GLYMA_13G180400, Thioredoxin domain-containing protein in Glycine max

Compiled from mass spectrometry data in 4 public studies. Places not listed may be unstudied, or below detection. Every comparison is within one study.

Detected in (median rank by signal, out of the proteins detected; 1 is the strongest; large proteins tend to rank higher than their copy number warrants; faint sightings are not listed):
- radicle — #570 of 3100 (1 study)
- root — #890 of 5500 (1 study)
- leaf — #1400 of 7200 (1 study)
- tofu — #850 of 1300 (1 study)